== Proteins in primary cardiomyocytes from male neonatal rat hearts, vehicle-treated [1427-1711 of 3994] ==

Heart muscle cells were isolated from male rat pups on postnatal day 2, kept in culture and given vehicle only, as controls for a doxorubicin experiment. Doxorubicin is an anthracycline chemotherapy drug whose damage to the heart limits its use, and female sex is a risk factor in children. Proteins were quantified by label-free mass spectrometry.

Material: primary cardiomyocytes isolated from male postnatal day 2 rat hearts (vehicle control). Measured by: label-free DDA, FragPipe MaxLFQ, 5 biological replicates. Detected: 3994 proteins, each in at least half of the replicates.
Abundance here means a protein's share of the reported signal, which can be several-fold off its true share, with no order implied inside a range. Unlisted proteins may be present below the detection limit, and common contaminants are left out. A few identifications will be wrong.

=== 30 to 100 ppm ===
gene name	name
Aarsd1	Alanyl-tRNA editing protein Aarsd1
Abce1	ATP-binding cassette sub-family E member 1
Abi1	RCG40832, isoform CRA_a
Acaa1a	RCG25819, isoform CRA_a
Acad9	Complex I assembly factor ACAD9, mitochondrial
Acbd3	Golgi resident protein GCP60
Acin1	Apoptotic chromatin condensation inducer in the nucleus
Ada	Adenosine deaminase
Adh5	S-(hydroxymethyl)glutathione dehydrogenase
Adprs	ADP-ribosylhydrolase ARH3
Adrm1	Proteasomal ubiquitin receptor ADRM1
Adsl	Adenylosuccinate lyase
Adss2	Adenylosuccinate synthetase isozyme 2
Aga	N(4)-(Beta-N-acetylglucosaminyl)-L-asparaginase
Aif1l	Similar to ionized calcium binding adapter molecule 2 (Iba2) (Predicted)
Ank3	Ankyrin 3, epithelial, isoform CRA_b
Ap2a1	AP-2 complex subunit alpha
Apex1	DNA repair nuclease/redox regulator APEX1
Arcn1	Coatomer subunit delta
Arfgap2	ADP-ribosylation factor GTPase-activating protein 2
Arhgdib	Rho, GDP dissociation inhibitor (GDI) beta, isoform CRA_a
Arpin	Arpin
Art4	NAD(P)(+)--arginine ADP-ribosyltransferase
Atad1	Outer mitochondrial transmembrane helix translocase
Atad3a	ATPase family AAA domain-containing protein 3A
Atg3	Ubiquitin-like-conjugating enzyme ATG3
Atp6v1d	V-type proton ATPase subunit D
Atp6v1f	V-type proton ATPase subunit F
Bak1	Bcl-2 homologous antagonist/killer
Bcat2	Branched-chain-amino-acid aminotransferase
Bicd2	Bicaudal D homolog 2 (Drosophila), isoform CRA_a
Bola1	BolA-like protein 1
Brk1	Protein BRICK1
Bzw1	Basic leucine zipper and W2 domains 1, isoform CRA_b
Bzw2	eIF5-mimic protein 1
Camk2d	calcium/calmodulin-dependent protein kinase
Cars1	Cysteine--tRNA ligase, cytoplasmic
Cbx1	RCG35120, isoform CRA_a
Ccdc124	Uncharacterized protein RGD1310931_predicted
Ccdc22	Coiled-coil domain-containing protein 22
Cd1d1	CD1d1 antigen
Cherp	Calcium homeostasis endoplasmic reticulum protein
Chtopl1	RCG29880
Clpp	ATP-dependent Clp protease proteolytic subunit
Col12a1	Collagen alpha-1(XII) chain
Comt	Catechol O-methyltransferase
Coq3	Ubiquinone biosynthesis O-methyltransferase, mitochondrial
Cox20	Cytochrome c oxidase assembly protein COX20, mitochondrial
Creld1	protein disulfide-isomerase
Creld2	protein disulfide-isomerase
Crkl	Crk-like protein
Csde1	Cold shock domain-containing protein E1
Csnk2a1	Casein kinase II subunit alpha
Csrp2	Cysteine and glycine-rich protein 2
Ctbp1	C-terminal-binding protein 1
Ctsh	Pro-cathepsin H
Cutl1	Cut-like 1 (Drosophila), isoform CRA_b
Dag1	Dystroglycan 1
Dbn1	Drebrin
Dcps	m7GpppX diphosphatase
Ddx1	ATP-dependent RNA helicase
Dffa	DNAation factor, alpha subunit
Dhx15	ATP-dependent RNA helicase DHX15
Dlg1	Disks large homolog 1
Dmd	Dystrophin, muscular dystrophy, isoform CRA_a
Dnajc19	Mitochondrial import inner membrane translocase subunit TIM14
Dnajc3	DnaJ homolog subfamily C member 3
Dnajc7	DnaJ homolog subfamily C member 7
Dynll2	Dynein light chain
Dynlt1	Dynein light chain Tctex-type 1
Eftud2	Elongation factor Tu GTP binding domain containing 2, isoform CRA_a
Emc10	ER membrane protein complex subunit 10
Emc2	ER membrane protein complex subunit 2
Eny2	Transcription and mRNA export factor ENY2
Epm2aip1	RCG25289
Epn1	Epsin 1
Eps15l1	Epidermal growth factor receptor substrate 15-like 1
Esd	S-formylglutathione hydrolase
Etf1	Eukaryotic peptide chain release factor subunit 1
Ethe1	Persulfide dioxygenase ETHE1, mitochondrial
Fahd1	Oxaloacetate tautomerase FAHD1, mitochondrial
Fam210a	Protein FAM210A
Farsa	Phenylalanine--tRNA ligase alpha subunit
Fbl	Fibrillarin, isoform CRA_b
Fkbp8	FK506 binding protein 8, isoform CRA_b
Flii	Protein flightless-1 homolog
Flot1	Flotillin
Fscn1	Fascin
Fuca1	Alpha-L-fucosidase
Fyco1	FYVE and coiled-coil domain-containing protein 1
Gba1	Glucosylceramidase
Gcsh	Glycine cleavage system H protein
Gda	Guanine deaminase
Get3	ATPase Get3
Gm2a	GM2 ganglioside activator
Gmps	GMP synthase (glutamine-hydrolyzing)
Golga2	RCG45495, isoform CRA_a
Golga3	RCG21481, isoform CRA_b
Golga5	Golgin subfamily A member 5
Gsta1	Glutathione S-transferase
Gtf2f2	General transcription factor IIF subunit 2
Gys1	Glycogen [starch] synthase
H2ax	Histone H2A
Hdac2	Histone deacetylase
Hexa	Beta-hexosaminidase
Hibch	3-hydroxyisobutyryl-CoA hydrolase
Hk2	Hexokinase-2
Hm13	Histocompatibility 13 (Predicted), isoform CRA_b
Hmgcl	Hydroxymethylglutaryl-CoA lyase, mitochondrial
Hmox2	heme oxygenase (biliverdin-producing)
Hnrnph3	Heterogeneous nuclear ribonucleoprotein H3 (2H9) (Predicted), isoform CRA_c
Hnrnpul2	Heterogeneous nuclear ribonucleoprotein U-like protein 2
Hyi	RCG50422, isoform CRA_d
Ier3ip1	Immediate early response 3-interacting protein 1
Igf2bp3	Insulin-like growth factor 2, binding protein 3
Ilf2	Interleukin enhancer-binding factor 2
Ilf3	Interleukin enhancer binding factor 3, isoform CRA_a
Impdh1	Inosine-5'-monophosphate dehydrogenase 1
Ipo7	Importin 7 (Predicted), isoform CRA_c
Isca2	Iron-sulfur cluster assembly 2 homolog, mitochondrial
Iscu	Iron-sulfur cluster assembly enzyme ISCU
Itga3_predicted	Integrin alpha 3 (Predicted)
Itga7	Integrin alpha-7
Lamtor2	Ragulator complex protein LAMTOR2
Larp4	RCG50767
Lars	leucine--tRNA ligase
Lbh	Protein LBH
Lgals3bp	Galectin-3-binding protein
Lrp1	Prolow-density lipoprotein receptor-related protein 1
Lsm12	Protein LSM12 homolog
Luzp1	RCG30668
Map1lc3b	RCG51330, isoform CRA_a
Map7d1	RCG31495
Mapk14	Mitogen-activated protein kinase 14
Mea1	Male-enhanced antigen 1
Mecr	Enoyl-[acyl-carrier-protein] reductase, mitochondrial
Mmgt1	ER membrane protein complex subunit 5
Mrpl11	Large ribosomal subunit protein uL11m
Mrpl40	Large ribosomal subunit protein mL40
Mrpl49	Large ribosomal subunit protein mL49
Mrpl54	Large ribosomal subunit protein mL54
Mrps27	Small ribosomal subunit protein mS27
Mrps33	Small ribosomal subunit protein mS33
Mrps9	Small ribosomal subunit protein uS9m
Mthfd1	C-1-tetrahydrofolate synthase, cytoplasmic
Mthfd2	RCG56426
Myo1c	Myosin IC, isoform CRA_a
Naa15	NMDA receptor-regulated gene 1 (Predicted), isoform CRA_b
Naa50	N-alpha-acetyltransferase 50
Napg	Gamma-soluble NSF attachment protein
Nars1	Asparagine--tRNA ligase, cytoplasmic
Naxe	NAD(P)H-hydrate epimerase
Ndufa11	NADH dehydrogenase [ubiquinone] 1 alpha subcomplex subunit 11
Ndufaf1	Complex I intermediate-associated protein 30, mitochondrial
Nes	Nestin
Nomo1	Similar to pM5 protein
Nqo1	NAD(P)H dehydrogenase [quinone] 1
Nrp1	Neuropilin
Nt5e	5'-nucleotidase
Numa1	Nuclear mitotic apparatus protein 1, isoform CRA_b
Nup50	Nuclear pore complex protein Nup50
Obsl1	Obscurin-like protein 1
Otud6b	ubiquitinyl hydrolase 1
Pafah1b1	Platelet-activating factor acetylhydrolase IB subunit alpha
Paip1	Polyadenylate-binding protein-interacting protein 1
Parvb_predicted	Parvin, beta (Predicted)
Pccb	Propionyl-CoA carboxylase beta chain, mitochondrial
Pdcl3	Phosducin-like protein 3
Pdlim4	PDZ and LIM domain protein 4
Pgm3	Phosphoacetylglucosamine mutase
Phf5a	PHD finger protein 5A
Pin4	Peptidyl-prolyl cis-trans isomerase
Pitrm1	Pitrilysin metalloproteinase 1
Plpbp	Pyridoxal phosphate homeostasis protein
Pmpca	Mitochondrial-processing peptidase subunit alpha
Pmpcb	Mitochondrial-processing peptidase subunit beta
Pnn	Pinin
Ppfibp1	PTPRF interacting protein, binding protein 1 (Liprin beta 1) (Predicted)
Ppih	Peptidyl-prolyl cis-trans isomerase
Ppp3ca	Serine/threonine-protein phosphatase
Ppp5c	Serine/threonine-protein phosphatase
Pqbp1	Polyglutamine-binding protein 1
Prdx4	thioredoxin-dependent peroxiredoxin
Prkar2b	Protein kinase, cAMP dependent regulatory, type II beta, isoform CRA_a
Prkra	Interferon-inducible double-stranded RNA-dependent protein kinase activator A
Prkwnk1	non-specific serine/threonine protein kinase
Prpf40a	Pre-mRNA-processing factor 40 homolog A
Psmd14	26S proteasome non-ATPase regulatory subunit 14
Psph	Phosphoserine phosphatase
Ptgs2	Prostaglandin G/H synthase 2
Ptpn11	Tyrosine-protein phosphatase non-receptor type
Qars1	Glutamine--tRNA ligase
Rab11fip5	RCG56148
Rab14	Ras-related protein Rab-14
Rab5b	small monomeric GTPase
Rae1	mRNA export factor
Rai14	RCG23645
Raly	RCG37353, isoform CRA_b
Rbms1	RCG26906, isoform CRA_a
Rbms2	RNA binding motif, single stranded interacting protein 2
rCG_20208	Peroxisomal biogenesis factor 19
rCG_20419	Transport and Golgi organization protein 1 homolog
rCG_20822	RCG20822
rCG_21727	RCG21727
rCG_22154	Eukaryotic translation initiation factor 5B
rCG_24037	RCG24037
rCG_26319	Calcium uptake protein 1, mitochondrial
rCG_26626	RCG26626, isoform CRA_b
rCG_27793	Cysteine-rich protein 1
rCG_31649	Transcriptional coactivator YAP1
rCG_33247	26S proteasome non-ATPase regulatory subunit 12
rCG_34113	RCG34113, isoform CRA_a
rCG_35179	RCG35179
rCG_36862	RCG36862, isoform CRA_c
rCG_38164	RCG38164
rCG_45680	RCG45680
rCG_46573	RCG46573, isoform CRA_a
rCG_47227	Dipeptidyl peptidase 3
rCG_47614	26 kDa cell surface protein TAPA-1
rCG_50422	RCG50422, isoform CRA_e
rCG_52552	Integrin beta
rCG_59085	Signal peptidase complex subunit 3
rCG_60064	V-type proton ATPase subunit C
rCG_60275	RCG60275, isoform CRA_d
rCG_60747	RCG60747
rCG_60791	RCG60791, isoform CRA_a
Rcn2	Reticulocalbin-2
Rcsd1	RCSD domain containing 1 (Predicted), isoform CRA_a
RGD1307222_predicted	Clustered mitochondria protein homolog
RGD1560123_predicted	glycerol-3-phosphate dehydrogenase (NAD(+))
Rnf114	E3 ubiquitin-protein ligase RNF114
Rpl27a	Large ribosomal subunit protein uL15
RT1-CE5	RCG56788
Ruvbl1	RuvB-like helicase
Rwdd1	RWD domain-containing protein 1
Ryr2	RCG30560
Sae1	SUMO-activating enzyme subunit 1
Sap18	Histone deacetylase complex subunit SAP18
Sec63	Translocation protein SEC63 homolog
Sephs1	Selenide, water dikinase 1
Septin8	Septin
Sf3b5	Splicing factor 3B subunit 5
Sh3glb2	Endophilin-B2
Skic8	Superkiller complex protein 8
Slc12a7	RCG42031
Slc25a24	Mitochondrial adenyl nucleotide antiporter SLC25A24
Smim20	Similar to 1810013D10Rik protein (Predicted), isoform CRA_c
Smim26	RGD1566320 (Predicted)
Snrpb2	RCG27500, isoform CRA_c
Snrpc	U1 small nuclear ribonucleoprotein C
Snrpe	Small nuclear ribonucleoprotein E
Srp14	Signal recognition particle 14 kDa protein
Srsf10	FUS interacting protein (Serine-arginine rich) 1, isoform CRA_b
Stat3	Signal transducer and activator of transcription
Stim1	Stromal interaction molecule 1 (Predicted), isoform CRA_b
Stx7	Syntaxin-7
Stx8	Syntaxin-8
Sync	Syncoilin (Predicted)
Taf15	TAF15 RNA polymerase II, TATA box binding protein (TBP)-associated factor (Predicted), isoform CRA_a
Taf9	TAF9 RNA polymerase II, TATA box binding protein (TBP)-associated factor, isoform CRA_a
Timm21	Mitochondrial import inner membrane translocase subunit Tim21
Tma7	RCG25234
Tmem65	RCG59713
Tomm6	RCG43475
Trdn	Triadin
Twf2	Protein tyrosine kinase 9-like (A6-related protein) (Predicted), isoform CRA_b
Txlnb	Taxilin beta (Predicted)
Ube2r2	E2 ubiquitin-conjugating enzyme
Ube2z	Ubiquitin-conjugating enzyme E2 Z
Ubxn4	UBX domain-containing protein 4
Uchl5	Ubiquitin carboxyl-terminal hydrolase
Ufc1	Ubiquitin-fold modifier-conjugating enzyme 1
Uggt1	UDP-glucose:glycoprotein glucosyltransferase 1
Ugp2	UTP--glucose-1-phosphate uridylyltransferase
Upp1	Uridine phosphorylase
Uqcc3	Ubiquinol-cytochrome-c reductase complex assembly factor 3
Usp9x	ubiquitinyl hydrolase 1
Utrn	Utrophin
Vps25	Vacuolar protein-sorting-associated protein 25
Vps28	Vacuolar protein sorting-associated protein 28 homolog
Vps37c	Vacuolar protein sorting 37C (Yeast) (Predicted)
Wbp11	RCG29751
Xpr1	Solute carrier family 53 member 1
Zc3h15	Zinc finger CCCH domain-containing protein 15
Zfyve19	Abscission/NoCut checkpoint regulator